Title: Protein composition of human breast milk fat globule membranes (1 to 238 of 2867)

The milk fat globule membrane is the lipid and protein envelope that surrounds each fat droplet in milk. It is acquired as the droplet buds out through the apical plasma membrane of mammary epithelial cells. This page covers membranes isolated from human breast milk fat globules and analysed by label-free shotgun proteomics with spectral counting.

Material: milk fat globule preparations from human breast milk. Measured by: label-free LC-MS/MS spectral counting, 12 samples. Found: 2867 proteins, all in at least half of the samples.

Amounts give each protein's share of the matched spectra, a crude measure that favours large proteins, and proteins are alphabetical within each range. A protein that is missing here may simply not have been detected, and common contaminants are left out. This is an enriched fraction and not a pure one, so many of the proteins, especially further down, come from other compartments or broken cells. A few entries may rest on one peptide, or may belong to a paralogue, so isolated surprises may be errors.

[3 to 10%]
• BTN1A1 Butyrophilin subfamily 1 member A1 [known location: membrane and secreted]
• XDH Xanthine dehydrogenase/oxidase [known location: cytoplasm and peroxisome]

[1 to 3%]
• FASN Fatty acid synthase [known location: cytoplasm and melanosome]
• MFGE8 Lactadherin [known location: membrane and secreted]
• PLIN2 Perilipin-2 [known location: membrane and lipid droplet]

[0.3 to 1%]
• ABCG2 Broad substrate specificity ATP-binding cassette transporter ABCG2 [known location: cell membrane and apical cell membrane]
• ACACB Acetyl-CoA carboxylase 2 [known location: mitochondrion]
• ACSL1 Long-chain-fatty-acid--CoA ligase 1 [known location: mitochondrion and peroxisome]
• ACSL3 Fatty acid CoA ligase Acsl3 [known location: mitochondrion and peroxisome]
• ACSL4 Long-chain-fatty-acid--CoA ligase 4 [known location: mitochondrion and peroxisome]
• ACTB Actin, cytoplasmic 1 [known location: cytoplasm and cytoskeleton]
• ALB Albumin [known location: secreted]
• ANXA6 Annexin A6 [known location: cytoplasm and melanosome]
• ATP13A4 Probable cation-transporting ATPase 13A4 [known location: early endosome membrane and late endosome membrane]
• CANX Calnexin [known location: endoplasmic reticulum and mitochondrion]
• CD36 Platelet glycoprotein 4 [known location: cell membrane and membrane raft]
• CLTC Clathrin heavy chain 1 [known location: cytoplasmic vesicle membrane and membrane]
• DYNC1H1 Cytoplasmic dynein 1 heavy chain 1 [known location: cytoplasm and cytoskeleton]
• EEF1A1 Elongation factor 1-alpha 1 [known location: cytoplasm and nucleus]
• FABP3 Fatty acid-binding protein, heart [known location: cytoplasm]
• GANAB Neutral alpha-glucosidase AB [known location: endoplasmic reticulum and Golgi]
• HSP90B1 Endoplasmin [known location: endoplasmic reticulum and sarcoplasmic reticulum lumen]
• HSPA5 Endoplasmic reticulum chaperone BiP [known location: endoplasmic reticulum and melanosome]
• LALBA Alpha-lactalbumin [known location: secreted]
• LSS Lanosterol synthase
• LTF Lactotransferrin [known location: secreted and cytoplasmic granule]
• MUC1 Mucin-1 [known location: apical cell membrane and secreted]
• MUC4 Mucin-4 [known location: cell membrane and secreted]
• MYH9 Myosin-9 [known location: cytoplasm and cytoskeleton]
• MYOF Myoferlin [known location: cell membrane and nucleus]
• P4HB Protein disulfide-isomerase [known location: endoplasmic reticulum and melanosome]
• PDIA3 Protein disulfide-isomerase A3 [known location: endoplasmic reticulum and melanosome]
• PLIN3 Perilipin-3 [known location: lipid droplet and endosome membrane]
• RAB18 Ras-related protein Rab-18 [known location: endoplasmic reticulum and Golgi]
• RPN1 Dolichyl-diphosphooligosaccharide--protein glycosyltransferase subunit 1 [known location: endoplasmic reticulum and melanosome]
• RPN2 Dolichyl-diphosphooligosaccharide--protein glycosyltransferase subunit 2 [known location: endoplasmic reticulum]
• STXBP2 Syntaxin-binding protein 2
• TLR2 Toll-like receptor 2 [known location: membrane and cytoplasmic vesicle]
• UGP2 UTP--glucose-1-phosphate uridylyltransferase [known location: cytoplasm]

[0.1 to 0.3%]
• ABCD3 ATP-binding cassette sub-family D member 3 [known location: peroxisome]
• ABHD5 1-acylglycerol-3-phosphate O-acyltransferase ABHD5 [known location: cytoplasm and lipid droplet]
• ACACA Acetyl-CoA carboxylase 1 [known location: cytoplasm and cytosol]
• ACE Angiotensin-converting enzyme [known location: cell membrane and cytoplasm]
• ACLY ATP-citrate synthase [known location: cytoplasm and cytosol]
• ACO1 Cytoplasmic aconitate hydratase
• ACOX3 Peroxisomal acyl-coenzyme A oxidase 3 [known location: peroxisome]
• ACTG1 Actin, cytoplasmic 2 [known location: cytoplasm and cytoskeleton]
• ACTN4 Alpha-actinin-4 [known location: nucleus and cytoplasm]
• ADCY3 Adenylate cyclase type 3 [known location: cell membrane and cytoplasm]
• AGPS Alkyldihydroxyacetonephosphate synthase, peroxisomal [known location: peroxisome]
• ALDOA Fructose-bisphosphate aldolase A [known location: cytoplasm and myofibril]
• ALG5 Dolichyl-phosphate beta-glucosyltransferase [known location: endoplasmic reticulum]
• ANXA2 Annexin A2 [known location: secreted and extracellular space]
• ANXA5 Annexin A5
• APMAP Adipocyte plasma membrane-associated protein [known location: membrane]
• APOA1 Apolipoprotein A-I [known location: secreted]
• ARF4 ADP-ribosylation factor 4 [known location: Golgi and membrane]
• ATP2A2 Sarcoplasmic/endoplasmic reticulum calcium ATPase 2 [known location: endoplasmic reticulum and sarcoplasmic reticulum membrane]
• ATP2B2 Plasma membrane calcium-transporting ATPase 2 [known location: cell membrane and synapse]
• ATP5F1B ATP synthase F(1) complex subunit beta, mitochondrial [known location: mitochondrion]
• B4GALT1 Beta-1,4-galactosyltransferase 1 [known location: Golgi and cell membrane]
• BSCL2 Seipin [known location: endoplasmic reticulum and lipid droplet]
• C4B Complement C4-B [known location: secreted and synapse]
• CA6 Carbonic anhydrase 6 [known location: secreted]
• CACNA2D1 Voltage-dependent calcium channel subunit alpha-2/delta-1 [known location: membrane and cell membrane]
• CALR Calreticulin [known location: endoplasmic reticulum and cytoplasm]
• CAT Catalase [known location: peroxisome]
• CD14 Monocyte differentiation antigen CD14 [known location: cell membrane and secreted]
• CDC42 Cell division control protein 42 homolog [known location: cell membrane and cytoplasm]
• CEL Bile salt-activated lipase [known location: secreted]
• CHRDL2 Chordin-like protein 2 [known location: secreted and cytoplasm]
• CIDEA Lipid transferase CIDEA [known location: lipid droplet and nucleus]
• CKAP4 Cytoskeleton-associated protein 4 [known location: endoplasmic reticulum and cell membrane]
• CLU Clusterin [known location: secreted and cytoplasm]
• CMPK1 UMP-CMP kinase [known location: nucleus and cytoplasm]
• CNDP2 Cytosolic non-specific dipeptidase [known location: cytoplasm]
• CNP 2',3'-cyclic-nucleotide 3'-phosphodiesterase [known location: membrane and melanosome]
• COMT Catechol O-methyltransferase [known location: cytoplasm and cell membrane]
• COPA Coatomer subunit alpha [known location: cytoplasm and Golgi]
• COPB1 Coatomer subunit beta [known location: cytoplasm and Golgi]
• COPB2 Coatomer subunit beta' [known location: cytoplasm and cytosol]
• CRABP2 Cellular retinoic acid-binding protein 2 [known location: cytoplasm and endoplasmic reticulum]
• CSN1S1 Alpha-S1-casein [known location: secreted]
• DDOST Dolichyl-diphosphooligosaccharide--protein glycosyltransferase 48 kDa subunit [known location: endoplasmic reticulum]
• DHRS1 Dehydrogenase/reductase SDR family member 1 [known location: endoplasmic reticulum]
• EEF2 Elongation factor 2 [known location: cytoplasm and nucleus]
• EHD1 EH domain-containing protein 1 [known location: recycling endosome membrane and early endosome membrane]
• EHD4 EH domain-containing protein 4 [known location: early endosome membrane and recycling endosome membrane]
• EIF4A1 Eukaryotic initiation factor 4A-I [known location: cytoplasm and perinuclear region]
• EIF5A Eukaryotic translation initiation factor 5A-1 [known location: cytoplasm and nucleus]
• ENO1 Alpha-enolase [known location: cytoplasm and cell membrane]
• ENTPD3 Ectonucleoside triphosphate diphosphohydrolase 3 [known location: cell membrane]
• EPPK1 Epiplakin [known location: cytoplasm and cytoskeleton]
• EPRS1 Bifunctional glutamate/proline--tRNA ligase [known location: cytoplasm and cytosol]
• ERLIN2 Erlin-2 [known location: endoplasmic reticulum]
• EZR Ezrin [known location: apical cell membrane and cell projection]
• FGB Fibrinogen beta chain [known location: secreted]
• FLNB Filamin-B [known location: cytoplasm and cell cortex]
• FLOT1 Flotillin-1 [known location: cell membrane and endosome]
• FOLH1 Glutamate carboxypeptidase 2 [known location: cell membrane and cytoplasm]
• FOLR1 Folate receptor alpha [known location: cell membrane and apical cell membrane]
• GAPDH Glyceraldehyde-3-phosphate dehydrogenase [known location: cytoplasm and cytosol]
• GCN1 Stalled ribosome sensor GCN1 [known location: cytoplasm]
• GDI2 Rab GDP dissociation inhibitor beta [known location: cytoplasm and membrane]
• GFPT1 Glutamine--fructose-6-phosphate aminotransferase [isomerizing] 1
• GLIPR2 Golgi-associated plant pathogenesis-related protein 1 [known location: Golgi]
• GNA11 Guanine nucleotide-binding protein subunit alpha-11 [known location: cell membrane and cytoplasm]
• GNA13 Guanine nucleotide-binding protein subunit alpha-13 [known location: cell membrane and melanosome]
• GNAI2 Guanine nucleotide-binding protein G(i) subunit alpha-2 [known location: cytoplasm and cytoskeleton]
• GNAS Guanine nucleotide-binding protein G(s) subunit alpha isoforms XLas [known location: cell membrane and apical cell membrane]
• GNB1 Guanine nucleotide-binding protein G(I)/G(S)/G(T) subunit beta-1
• GNB2 Guanine nucleotide-binding protein G(I)/G(S)/G(T) subunit beta-2 [known location: cytoplasm and perinuclear region]
• GNB4 Guanine nucleotide-binding protein subunit beta-4
• GPAT4 Glycerol-3-phosphate acyltransferase 4 [known location: endoplasmic reticulum]
• GPX4 Phospholipid hydroperoxide glutathione peroxidase GPX4 [known location: mitochondrion and cytoplasm]
• GSN Gelsolin [known location: cytoplasm and cytoskeleton]
• HLA-DRA HLA class II histocompatibility antigen, DR alpha chain [known location: cell membrane and endoplasmic reticulum]
• HSD17B12 Very-long-chain 3-oxoacyl-CoA reductase [known location: endoplasmic reticulum]
• HSD17B4 Peroxisomal multifunctional enzyme type 2 [known location: peroxisome]
• HSP90AA1 Heat shock protein HSP 90-alpha [known location: nucleus and cytoplasm]
• HSP90AB1 Heat shock protein HSP 90-beta [known location: cytoplasm and melanosome]
• HSPA8 Heat shock cognate 71 kDa protein [known location: cytoplasm and melanosome]
• HYOU1 Hypoxia up-regulated protein 1 [known location: endoplasmic reticulum]
• IGHA1 Immunoglobulin heavy constant alpha 1 [known location: secreted and cell membrane]
• IQGAP1 Ras GTPase-activating-like protein IQGAP1 [known location: cell membrane and nucleus]
• LMAN1 Protein ERGIC-53 [known location: endoplasmic reticulum and Golgi]
• LPL Lipoprotein lipase [known location: cell membrane and secreted]
• LYN Tyrosine-protein kinase Lyn [known location: cell membrane and nucleus]
• MOGS Mannosyl-oligosaccharide glucosidase [known location: endoplasmic reticulum]
• MRC1 Macrophage mannose receptor 1 [known location: endosome membrane and cell membrane]
• MVP Major vault protein [known location: cytoplasm and nucleus]
• MYO1D Unconventional myosin-Id [known location: cytoplasm and perikaryon]
• MYO6 Unconventional myosin-VI [known location: Golgi and nucleus]
• NAPA Alpha-soluble NSF attachment protein [known location: cell membrane]
• NOMO2 BOS complex subunit NOMO2 [known location: endoplasmic reticulum]
• NSDHL Sterol-4-alpha-carboxylate 3-dehydrogenase, decarboxylating [known location: endoplasmic reticulum and lipid droplet]
• OSBP Oxysterol-binding protein 1 [known location: cytoplasm and cytosol]
• PCYOX1 Prenylcysteine oxidase 1 [known location: lysosome]
• PDIA4 Protein disulfide-isomerase A4 [known location: endoplasmic reticulum and melanosome]
• PDIA6 Protein disulfide-isomerase A6 [known location: endoplasmic reticulum and cell membrane]
• PGK1 Phosphoglycerate kinase 1 [known location: cytoplasm and cytosol]
• PGM1 Phosphoglucomutase-1 [known location: cytoplasm]
• PI4KA Phosphatidylinositol 4-kinase alpha [known location: cytoplasm and cell membrane]
• PIGR Polymeric immunoglobulin receptor [known location: cell membrane and secreted]
• PLD1 Phospholipase D1 [known location: cytoplasm and perinuclear region]
• PLG Plasminogen [known location: secreted]
• PLXNB2 Plexin-B2 [known location: cell membrane]
• PPIA Peptidyl-prolyl cis-trans isomerase A [known location: cytoplasm and secreted]
• RAB10 Ras-related protein Rab-10 [known location: cytoplasmic vesicle membrane and Golgi]
• RAB1A Ras-related protein Rab-1A [known location: Golgi and endoplasmic reticulum]
• RAB1B Ras-related protein Rab-1B [known location: cytoplasm and membrane]
• RALB Ras-related protein Ral-B [known location: cell membrane and midbody]
• RAP1A Ras-related protein Rap-1A [known location: cell membrane and cytoplasm]
• RHOA Transforming protein RhoA [known location: cell membrane and cytoplasm]
• RRBP1 Ribosome-binding protein 1 [known location: endoplasmic reticulum]
• SAR1A Small COPII coat GTPase SAR1A [known location: endoplasmic reticulum and Golgi]
• SAR1B Small COPII coat GTPase SAR1B [known location: endoplasmic reticulum and Golgi]
• SCP2 Non-specific lipid-transfer protein
• SEC61A1 Protein transport protein Sec61 subunit alpha isoform 1 [known location: endoplasmic reticulum]
• SELENBP1 Methanethiol oxidase [known location: nucleus and cytoplasm]
• SLC34A2 Sodium-dependent phosphate transport protein 2B [known location: apical cell membrane]
• SLC3A2 Amino acid transporter heavy chain SLC3A2 [known location: apical cell membrane and cell membrane]
• SLC5A1 Sodium/glucose cotransporter 1 [known location: apical cell membrane]
• SMPDL3B Acid sphingomyelinase-like phosphodiesterase 3b [known location: secreted and cell membrane]
• SNAP23 Synaptosomal-associated protein 23 [known location: cell membrane and synapse]
• SPP1 Osteopontin [known location: secreted]
• STEAP4 Metalloreductase STEAP4 [known location: cell membrane and Golgi]
• STOM Stomatin [known location: cell membrane and cytoplasm]
• STX3 Syntaxin-3 [known location: apical cell membrane and nucleus]
• STXBP1 Syntaxin-binding protein 1 [known location: cytoplasm and cytosol]
• TC2N Tandem C2 domains nuclear protein [known location: nucleus]
• TM9SF2 Transmembrane 9 superfamily member 2 [known location: endosome membrane and Golgi]
• UGGT1 UDP-glucose:glycoprotein glucosyltransferase 1 [known location: endoplasmic reticulum]
• VAT1 Synaptic vesicle membrane protein VAT-1 homolog [known location: cytoplasm and mitochondrion]
• VCP Transitional endoplasmic reticulum ATPase [known location: cytoplasm and cytosol]
• YES1 Tyrosine-protein kinase Yes [known location: cell membrane and cytoplasm]
• YKT6 Synaptobrevin homolog YKT6 [known location: cytoplasm and cytosol]

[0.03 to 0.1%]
• ACSS2 Acetyl-coenzyme A synthetase, cytoplasmic [known location: cytoplasm and cytosol]
• AKR1A1 Aldo-keto reductase family 1 member A1 [known location: cytoplasm and cytosol]
• ALDH1L1 Cytosolic 10-formyltetrahydrofolate dehydrogenase [known location: cytoplasm and cytosol]
• ANXA4 Annexin A4 [known location: zymogen granule membrane]
• APOE Apolipoprotein E [known location: secreted and extracellular space]
• ARF1/ARF3 ADP-ribosylation factor 1 [known location: Golgi and synapse]
• ARL6IP5 PRA1 family protein 3 [known location: endoplasmic reticulum and cell membrane]
• CAPN1 Calpain-1 catalytic subunit [known location: cytoplasm and cell membrane]
• CFL1 Cofilin-1 [known location: nucleus and cytoplasm]
• CHP1 Calcineurin B homologous protein 1 [known location: nucleus and cytoplasm]
• CPNE3 Copine-3 [known location: nucleus and cytoplasm]
• CSN3 Kappa-casein [known location: secreted]
• CYB5A Cytochrome b5 [known location: endoplasmic reticulum and microsome membrane]
• DHRS7 Dehydrogenase/reductase SDR family member 7 [known location: endoplasmic reticulum]
• DNAJC3 DnaJ homolog subfamily C member 3 [known location: endoplasmic reticulum]
• ERO1A ERO1-like protein alpha [known location: endoplasmic reticulum and Golgi]
• ERP29 Endoplasmic reticulum resident protein 29 [known location: endoplasmic reticulum and melanosome]
• ERP44 Endoplasmic reticulum resident protein 44 [known location: endoplasmic reticulum]
• FAM83F Protein FAM83F [known location: cell membrane]
• FGG Fibrinogen gamma chain [known location: secreted]
• GGT1 Glutathione hydrolase 1 proenzyme [known location: cell membrane]
• GIPC1 PDZ domain-containing protein GIPC1 [known location: cytoplasm and membrane]
• GNAI3 Guanine nucleotide-binding protein G(i) subunit alpha-3 [known location: cytoplasm and cell membrane]
• HLA-DRB1 HLA class II histocompatibility antigen, DRB1 beta chain [known location: cell membrane and endoplasmic reticulum]
• HSD17B7 3-keto-steroid reductase/17-beta-hydroxysteroid dehydrogenase 7 [known location: endoplasmic reticulum]
• HSD3B7 3 beta-hydroxysteroid dehydrogenase type 7 [known location: endoplasmic reticulum]
• HSPB1 Heat shock protein beta-1 [known location: cytoplasm and nucleus]
• LRRC59 Leucine-rich repeat-containing protein 59 [known location: microsome membrane and endoplasmic reticulum]
• MARCKS Myristoylated alanine-rich C-kinase substrate [known location: cell membrane and cytoplasm]
• MYO1C Unconventional myosin-Ic [known location: cytoplasm and nucleus]
• NDRG2 Protein NDRG2 [known location: cytoplasm and perinuclear region]
• NSF Vesicle-fusing ATPase [known location: cytoplasm]
• NUCB2 Nucleobindin-2 [known location: Golgi and membrane]
• OLAH S-acyl fatty acid synthase thioesterase, medium chain [known location: cytoplasm and cytosol]
• PDCD6IP Programmed cell death 6-interacting protein [known location: cytoplasm and cytosol]
• PGD 6-phosphogluconate dehydrogenase, decarboxylating [known location: cytoplasm]
• PGRMC1 Membrane-associated progesterone receptor component 1 [known location: microsome membrane and smooth endoplasmic reticulum membrane]
• PIEZO1 Piezo-type mechanosensitive ion channel component 1 [known location: endoplasmic reticulum and cell membrane]
• POR NADPH--cytochrome P450 reductase [known location: endoplasmic reticulum]
• PPIB Peptidyl-prolyl cis-trans isomerase B [known location: virion and endoplasmic reticulum]
• PRDX4 Peroxiredoxin-4 [known location: cytoplasm and endoplasmic reticulum]
• PRDX6 Peroxiredoxin-6 [known location: cytoplasm and lysosome]
• PRKCSH Glucosidase 2 subunit beta [known location: endoplasmic reticulum]
• PSMD2 26S proteasome non-ATPase regulatory subunit 2
• RAB2A Ras-related protein Rab-2A [known location: endoplasmic reticulum and melanosome]
• RAB5C Ras-related protein Rab-5C [known location: cell membrane and early endosome membrane]
• RBP1 Retinol-binding protein 1 [known location: cytoplasm and lipid droplet]
• RPL3 Large ribosomal subunit protein uL3 [known location: nucleus and nucleolus]
• RPLP0 Large ribosomal subunit protein uL10 [known location: nucleus and cytoplasm]
• SCARB1 Scavenger receptor class B member 1 [known location: cell membrane and membrane]
• SEC63 Translocation protein SEC63 homolog [known location: endoplasmic reticulum]
• SERPINH1 Serpin H1 [known location: endoplasmic reticulum]
• SLC44A2 Choline transporter-like protein 2 [known location: cell membrane and mitochondrion]
• SND1 Staphylococcal nuclease domain-containing protein 1 [known location: cytoplasm and nucleus]
• SSR4 Translocon-associated protein subunit delta [known location: endoplasmic reticulum]
• TECR Very-long-chain enoyl-CoA reductase [known location: endoplasmic reticulum]
• TMED10 Transmembrane emp24 domain-containing protein 10 [known location: endoplasmic reticulum and Golgi]
• TUBA1B Tubulin alpha-1B chain [known location: cytoplasm and cytoskeleton]
• TXNDC5 Thioredoxin domain-containing protein 5 [known location: endoplasmic reticulum]
• WDR1 WD repeat-containing protein 1 [known location: cytoplasm and cytoskeleton]
• YWHAE 14-3-3 protein epsilon [known location: nucleus and cytoplasm]

The globule-docking complex leads the list: xanthine dehydrogenase/oxidase, butyrophilin BTN1A1 and perilipin-2. It is joined by lipid-handling enzymes such as fatty acid synthase, acetyl-CoA carboxylase 2 and several long-chain acyl-CoA ligases, and by apical membrane proteins including mucin-1, mucin-4, ABCG2, CD36 and the calcium pump ATP2B2. Lactotransferrin, albumin and alpha-lactalbumin show that some soluble milk proteins remain bound or trapped.